**HOGA1, 4-hydroxy-2-oxoglutarate aldolase 1, Equus caballus**

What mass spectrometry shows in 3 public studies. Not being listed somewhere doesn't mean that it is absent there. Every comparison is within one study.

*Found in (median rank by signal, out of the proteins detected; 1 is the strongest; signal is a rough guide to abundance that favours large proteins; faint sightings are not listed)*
left ventricle	rank 350 of 3600 (2 studies, 240 to 450)
left atrium	rank 380 of 3100 (3 studies, 290 to 540)
right ventricle	rank 480 of 4600 (1 study)
right atrium	rank 520 of 3900 (2 studies, 360 to 680)